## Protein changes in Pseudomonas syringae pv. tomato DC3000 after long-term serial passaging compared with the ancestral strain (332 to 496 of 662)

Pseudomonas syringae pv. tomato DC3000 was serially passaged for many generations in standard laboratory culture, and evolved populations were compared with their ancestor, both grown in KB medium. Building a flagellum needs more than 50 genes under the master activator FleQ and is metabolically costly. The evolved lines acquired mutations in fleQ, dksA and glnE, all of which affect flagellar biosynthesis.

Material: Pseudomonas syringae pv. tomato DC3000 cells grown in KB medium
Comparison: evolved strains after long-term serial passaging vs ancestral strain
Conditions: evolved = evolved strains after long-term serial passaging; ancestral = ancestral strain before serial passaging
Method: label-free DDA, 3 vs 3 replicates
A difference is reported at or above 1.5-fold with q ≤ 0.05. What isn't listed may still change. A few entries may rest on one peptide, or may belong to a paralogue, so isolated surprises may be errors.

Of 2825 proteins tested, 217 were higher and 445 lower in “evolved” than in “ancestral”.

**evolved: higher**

| id | accession | name | factor | same direction in | q |
| --- | --- | --- | --- | --- | --- |
| PSPTO_4814 | PSPTO_4814 |  | 1.7× | 3/3 | 0.04 |
| PSPTO_5149 | PSPTO_5149 | Polyhydroxyalkanoic acid system protein | 1.7× | 3/3 | 0.004 |
| PSPTO_3294 | PSPTO_3294 | Metal-pseudopaline receptor CntO | 1.7× | 3/3 | 0.004 |
| glyA2 | Q87WC1 | Serine hydroxymethyltransferase 2 | 1.7× | 3/3 | 0.001 |
| rnpA | Q87TR9 | Ribonuclease P protein component | 1.7× | 3/3 | 0.01 |
| PSPTO_3858 | PSPTO_3858 | Dehydrogenase | 1.7× | 3/3 | 0.02 |
| PSPTO_2729 | PSPTO_2729 | DUF934 domain-containing protein | 1.7× | 3/3 | 0.002 |
| PSPTO_3764 | PSPTO_3764 | DUF7939 domain-containing protein | 1.7× | 3/3 | 0.02 |
| PSPTO_2446 | PSPTO_2446 | Metallo-beta-lactamase superfamily protein | 1.7× | 3/3 | 0.004 |
| ahcY | Q87V73 | Adenosylhomocysteinase | 1.7× | 3/3 | 0.0007 |
| PSPTO_2849 | PSPTO_2849 | Cytochrome c family protein | 1.7× | 3/3 | 0.01 |
| PSPTO_1460 | PSPTO_1460 | NGG1p interacting factor NIF3 | 1.6× | 3/3 | 0.04 |
| glnD | Q886P5 | Bifunctional uridylyltransferase/uridylyl-removing enzyme | 1.6× | 3/3 | 0.009 |
| PSPTO_3900 | PSPTO_3900 | histidine kinase | 1.6× | 3/3 | 0.04 |
| pyrC | Q87XM1 | Dihydroorotase | 1.6× | 3/3 | 0.009 |
| PSPTO_1031 | PSPTO_1031 |  | 1.6× | 3/3 | 0.01 |
| PSPTO_3844 | Q87YF6 | UPF0434 protein PSPTO_3844 | 1.6× | 3/3 | 0.002 |
| atpD | Q87TT4 | ATP synthase subunit beta | 1.6× | 3/3 | 0.0008 |
| PSPTO_4493 | PSPTO_4493 |  | 1.6× | 3/3 | 0.02 |
| PSPTO_1528 | PSPTO_1528 |  | 1.6× | 3/3 | 0.002 |
| PSPTO_3846 | PSPTO_3846 | Biopolymer transport protein ExbD/TolR family | 1.6× | 3/3 | 0.006 |
| PSPTO_4181 | PSPTO_4181 | 8-oxo-dGTP diphosphatase | 1.6× | 3/3 | 0.004 |
| ssb | Q889U1 | Single-stranded DNA-binding protein | 1.6× | 3/3 | 0.006 |
| pyrE | Q88BD7 | Orotate phosphoribosyltransferase | 1.6× | 3/3 | 0.04 |
| rnc | Q87XG1 | Ribonuclease 3 | 1.6× | 3/3 | 0.01 |
| greB | Q883T5 | Transcription elongation factor GreB | 1.6× | 3/3 | 0.04 |
| PSPTO_2117 | PSPTO_2117 | Response regulator | 1.6× | 3/3 | 0.04 |
| queF | Q884I1 | NADPH-dependent 7-cyano-7-deazaguanine reductase | 1.6× | 3/3 | 0.008 |
| PSPTO_5016 | PSPTO_5016 | Sodium/proline symporter | 1.6× | 3/3 | 0.02 |
| PSPTO_1708 | PSPTO_1708 |  | 1.6× | 3/3 | 0.003 |
| PSPTO_0566 | PSPTO_0566 |  | 1.6× | 3/3 | 0.002 |
| PSPTO_4148 | PSPTO_4148 | Iron-sulfur cluster-binding protein | 1.6× | 3/3 | 0.007 |
| PSPTO_4735 | PSPTO_4735 |  | 1.6× | 3/3 | 0.04 |
| PSPTO_5634 | PSPTO_5634 | Aminopeptidase | 1.6× | 3/3 | 0.004 |
| PSPTO_1630 | Q886E9 | UPF0270 protein PSPTO_1630 | 1.6× | 3/3 | 0.003 |
| rpmC | Q889W3 | Large ribosomal subunit protein uL29 | 1.6× | 3/3 | 0.007 |
| mutS | Q87XW6 | DNA mismatch repair protein MutS | 1.6× | 3/3 | 0.01 |
| PSPTO_4569 | PSPTO_4569 | Iron-uptake factor | 1.6× | 3/3 | 0.03 |
| PSPTO_3810 | PSPTO_3810 |  | 1.6× | 3/3 | 0.002 |
| tpiA | Q87WQ1 | Triosephosphate isomerase | 1.6× | 3/3 | 0.004 |
| rlmN | Q886Z3 | Dual-specificity RNA methyltransferase RlmN | 1.6× | 3/3 | 0.02 |
| PSPTO_0215 | PSPTO_0215 |  | 1.6× | 3/3 | 0.001 |
| PSPTO_3717 | PSPTO_3717 | ABC transporter, periplasmic substrate-binding protein | 1.6× | 3/3 | 0.02 |
| PSPTO_3376 | PSPTO_3376 |  | 1.6× | 3/3 | 0.01 |
| PSPTO_4315 | PSPTO_4315 | Transcriptional regulator, putative | 1.6× | 3/3 | 0.02 |
| rpsJ | Q889X2 | Small ribosomal subunit protein uS10 | 1.6× | 3/3 | 0.009 |
| PSPTO_5434 | PSPTO_5434 | ImpA N-terminal domain-containing protein | 1.6× | 3/3 | 0.02 |
| nfuA | Q881Z4 | Fe/S biogenesis protein NfuA | 1.6× | 3/3 | 0.002 |
| PSPTO_2196 | PSPTO_2196 | Succinate dehydrogenase hydrophobic membrane anchor subunit | 1.6× | 3/3 | 0.03 |
| lysS | Q886S6 | Lysine--tRNA ligase | 1.6× | 3/3 | 0.004 |
| PSPTO_4428 | PSPTO_4428 |  | 1.6× | 3/3 | 0.05 |
| rpsD | Q889U7 | Small ribosomal subunit protein uS4 | 1.5× | 3/3 | 0.002 |
| PSPTO_1531 | PSPTO_1531 | Aminotransferase, classes I and II | 1.5× | 3/3 | 0.008 |
| purM | Q885Y1 | Phosphoribosylformylglycinamidine cyclo-ligase | 1.5× | 3/3 | 0.004 |
| PSPTO_2730 | PSPTO_2730 |  | 1.5× | 3/3 | 0.03 |
| PSPTO_4219 | PSPTO_4219 |  | 1.5× | 3/3 | 0.03 |
| PSPTO_5294 | PSPTO_5294 |  | 1.5× | 3/3 | 0.004 |
| metN2 | Q87UN4 | Methionine import ATP-binding protein MetN 2 | 1.5× | 3/3 | 0.008 |
| PSPTO_0412 | PSPTO_0412 | Uncharacterized protein | 1.5× | 3/3 | 0.01 |
| rpsM | Q889U9 | Small ribosomal subunit protein uS13 | 1.5× | 3/3 | 0.006 |
| PSPTO_2199 | PSPTO_2199 |  | 1.5× | 3/3 | 0.03 |
| PSPTO_1500 | PSPTO_1500 |  | 1.5× | 3/3 | 0.003 |
| PSPTO_1275 | PSPTO_1275 |  | 1.5× | 3/3 | 0.01 |
| PSPTO_4123 | PSPTO_4123 | Purine nucleoside permease, putative | 1.5× | 3/3 | 0.01 |
| queA | Q9L6W9 | S-adenosylmethionine:tRNA ribosyltransferase-isomerase | 1.5× | 3/3 | 0.03 |
| PSPTO_2109 | PSPTO_2109 |  | 1.5× | 3/3 | 0.02 |
| PSPTO_4337 | PSPTO_4337 |  | 1.5× | 3/3 | 0.003 |
| nuoG | Q87ZQ4 | NADH-quinone oxidoreductase subunit G | 1.5× | 3/3 | 0.02 |
| PSPTO_2101 | PSPTO_2101 |  | 1.5× | 3/3 | 0.05 |
| PSPTO_3922 | PSPTO_3922 |  | 1.5× | 3/3 | 0.009 |
| PSPTO_0917 | PSPTO_0917 |  | 1.5× | 3/3 | 0.002 |
| prs | Q888C6 | Ribose-phosphate pyrophosphokinase | 1.5× | 3/3 | 0.004 |
| glyA1/glyA2 | Q88AD1 | Serine hydroxymethyltransferase 1 | 1.5× | 3/3 | 0.04 |
| PSPTO_1687 | PSPTO_1687 |  | 1.5× | 3/3 | 0.003 |
| rplM | Q87WW7 | Large ribosomal subunit protein uL13 | 1.5× | 3/3 | 0.003 |
| PSPTO_5139 | PSPTO_5139 | SPOR domain-containing protein | 1.5× | 3/3 | 0.04 |
| rplX | Q889W0 | Large ribosomal subunit protein uL24 | 1.5× | 3/3 | 0.04 |
| PSPTO_4802 | PSPTO_4802 | Sel1 repeat family protein | 1.5× | 3/3 | 0.04 |
| cobT | Q885W6 | Nicotinate-nucleotide--dimethylbenzimidazole phosphoribosyltransferase | 1.5× | 3/3 | 0.01 |
| PSPTO_0327 | PSPTO_0327 | S1 RNA binding domain protein | 1.5× | 3/3 | 0.01 |
| rpsG | Q889X5 | Small ribosomal subunit protein uS7 | 1.5× | 3/3 | 0.003 |
| rplO | Q889V2 | Large ribosomal subunit protein uL15 | 1.5× | 3/3 | 0.002 |

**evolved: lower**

| id | protein | factor | same direction in | q |
| --- | --- | --- | --- | --- |
| PSPTO_2684 | PXPV repeat-containing protein | 3.4× | 2/2 | 0.05 |
| PSPTO_3127 |  | 3.3× | 2/2 | 0.01 |
| PSPTO_2012 | Uncharacterized protein | 3.3× | 2/2 | 0.03 |
| PSPTO_5404 | Potassium binding protein Kbp | 3.3× | 3/3 | 3e-05 |
| PSPTO_3602 | Rhs family protein | 3.3× | 3/3 | 6e-05 |
| PSPTO_3315 |  | 3.3× | 2/2 | 0.02 |
| PSPTO_1051 |  | 3.3× | 3/3 | 0.004 |
| PSPTO_0107 | Acetyl-CoA hydrolase/transferase C-terminal domain-containing protein | 3.2× | 2/2 | 0.003 |
| PSPTO_3006 | Deaminase AmnE, putative | 3.2× | 3/3 | 0.008 |
| PSPTO_2760 |  | 3.2× | 2/2 | 0.01 |
| PSPTO_2278 | Universal stress protein family | 3.2× | 2/2 | 0.01 |
| PSPTO_2733 |  | 3.2× | 3/3 | 0.0005 |
| PSPTO_0201 | Conserved domain protein | 3.2× | 3/3 | 0.02 |
| PSPTO_1981 |  | 3.1× | 3/3 | 0.001 |
| PSPTO_3700 | Oxidoreductase, aldo/keto reductase family | 3.1× | 3/3 | 0.0002 |
| PSPTO_3644 | Aldehyde dehydrogenase family protein | 3.1× | 3/3 | 0.04 |
| rppH | RNA pyrophosphohydrolase | 3.1× | 2/2 | 0.03 |
| PSPTO_5130 |  | 3.1× | 3/3 | 0.02 |
| PSPTO_3821 | Lipoprotein, putative | 3× | 3/3 | 0.009 |
| PSPTO_3925 | Gas vesicle protein, putative | 3× | 3/3 | 4e-05 |
| PSPTO_1506 | OmpA family protein | 3× | 3/3 | 0.0001 |
| PSPTO_5129 |  | 3× | 3/3 | 0.01 |
| PSPTO_3578 | DUF4440 domain-containing protein | 3× | 3/3 | 0.02 |
| PSPTO_1323 | Chemotaxis protein CheV, putative | 3× | 3/3 | 3e-05 |
| PSPTO_3857 | Acyl-coenzyme A dehydrogenase | 2.9× | 3/3 | 0.0005 |
| PSPTO_4264 | OsmC family peroxiredoxin | 2.9× | 2/2 | 0.002 |
| PSPTO_5167 | DUF3999 domain-containing protein | 2.9× | 3/3 | 0.0002 |
| PSPTO_1927 | Chemotaxis protein CheV, putative | 2.9× | 3/3 | 0.0002 |
| PSPTO_0714 | Autotransporter, putative | 2.9× | 3/3 | 0.002 |
| PSPTO_4575 |  | 2.9× | 3/3 | 0.006 |
| PSPTO_4606 | Uncharacterized protein | 2.9× | 2/2 | 0.02 |
| PSPTO_0823 |  | 2.9× | 3/3 | 0.01 |
| PSPTO_5128 |  | 2.9× | 3/3 | 0.002 |
| PSPTO_1924 | Flagellar protein FlgN | 2.9× | 3/3 | 0.0005 |
| PSPTO_1496 | Chemotaxis protein CheW | 2.8× | 3/3 | 0.003 |
| PSPTO_1622 | Glycine betaine-binding protein, putative | 2.8× | 2/2 | 0.008 |
| PSPTO_1263 | GST N-terminal domain-containing protein | 2.8× | 3/3 | 0.02 |
| PSPTO_2769 | Lipoprotein, putative | 2.8× | 3/3 | 3e-05 |
| PSPTO_3132 | Conserved domain protein | 2.8× | 3/3 | 0.001 |
| PSPTO_B0027 | TrfB transcriptional repressor protein domain-containing protein | 2.8× | 3/3 | 0.03 |
| PSPTO_1991 |  | 2.8× | 3/3 | 0.02 |
| PSPTO_5407 | Oxidoreductase, molybdopterin-binding protein | 2.8× | 3/3 | 0.006 |
| PSPTO_1631 | Osmoprotectant NAGGN system M42 family peptidase | 2.7× | 2/2 | 0.05 |
| PSPTO_3927 | Uncharacterized protein | 2.7× | 3/3 | 0.003 |
| PSPTO_2658 | MobA-like NTP transferase domain-containing protein | 2.7× | 2/2 | 0.02 |
| PSPTO_3784 | Potassium channel protein, putative | 2.7× | 3/3 | 0.002 |
| PSPTO_4232 | TctC protein, putative | 2.7× | 3/3 | 0.005 |
| PSPTO_3270 | MarB protein | 2.7× | 3/3 | 0.002 |
| PSPTO_3291 | Methyl-accepting chemotaxis protein | 2.7× | 2/2 | 0.04 |
| PSPTO_2982 | Tannase/feruloyl esterase family alpha/beta hydrolase | 2.7× | 3/3 | 0.01 |
| PSPTO_1493 | Methyl-accepting chemotaxis protein | 2.7× | 3/3 | 0.0006 |
| PSPTO_3126 | Malto-oligosyltrehalose trehalohydrolase | 2.7× | 3/3 | 0.0006 |
| PSPTO_4680 |  | 2.7× | 3/3 | 0.0003 |
| PSPTO_1068 | Membrane protein, putative | 2.7× | 3/3 | 0.01 |
| PSPTO_3363 | Type II and III secretion system family protein | 2.6× | 3/3 | 0.007 |
| PSPTO_5415 | Rhs element Vgr protein | 2.6× | 2/2 | 0.03 |
| PSPTO_4681 |  | 2.6× | 3/3 | 0.0002 |
| PSPTO_2479 | Conserved domain protein | 2.6× | 3/3 | 0.0001 |
| PSPTO_3687 | L-sorbosone dehydrogenase | 2.6× | 3/3 | 0.0002 |
| PSPTO_2207 | Lipoprotein, putative | 2.6× | 3/3 | 0.003 |
| PSPTO_3233 | Peptidase, M20/M25/M40 family | 2.6× | 3/3 | 0.0008 |
| PSPTO_4900 | Phosphate starvation-inducible protein PsiF | 2.6× | 3/3 | 0.01 |
| PSPTO_2016 |  | 2.6× | 3/3 | 0.0007 |
| PSPTO_1592 | TPR domain protein | 2.5× | 3/3 | 0.008 |
| PSPTO_3184 | Oxidoreductase, aldo/keto reductase family | 2.5× | 3/3 | 0.02 |
| PSPTO_3129 | DUF2934 domain-containing protein | 2.5× | 3/3 | 0.001 |
| PSPTO_5216 | Lipoprotein, NLPA family | 2.5× | 3/3 | 0.0003 |
| PSPTO_1342 | Conserved domain protein | 2.5× | 3/3 | 0.0006 |
| PSPTO_3264 | Hydrolase, alpha/beta fold family | 2.5× | 3/3 | 0.0009 |
| PSPTO_1986 | ParA family protein | 2.5× | 3/3 | 0.005 |
| PSPTO_2120 | Peptidase, M20/M25/M40 family | 2.5× | 3/3 | 0.0007 |
| PSPTO_4893 |  | 2.5× | 3/3 | 0.001 |
| PSPTO_3305 | Uncharacterized protein | 2.5× | 3/3 | 0.008 |
| PSPTO_1978 |  | 2.5× | 3/3 | 0.005 |
| PSPTO_3708 | FMN reductase, NADPH-dependent | 2.4× | 3/3 | 0.0003 |
| PSPTO_2677 | Oxidoreductase, short chain dehydrogenase/reductase family | 2.4× | 3/3 | 0.009 |
| PSPTO_1925 | Negative regulator of flagellin synthesis | 2.4× | 3/3 | 0.002 |
| PSPTO_3092 | Methyltransferase | 2.4× | 3/3 | 0.004 |
| PSPTO_5351 | Lipoprotein, putative | 2.4× | 3/3 | 0.0004 |
| PSPTO_3655 | Zinc-ribbon domain-containing protein | 2.4× | 3/3 | 0.01 |
| PSPTO_B0075 | TrbB protein, putative | 2.4× | 3/3 | 0.005 |
| PSPTO_3878 | ABC transporter, periplasmic substrate-binding protein | 2.4× | 3/3 | 0.0002 |
| PSPTO_3917 | DUF2892 domain-containing protein | 2.3× | 3/3 | 0.0002 |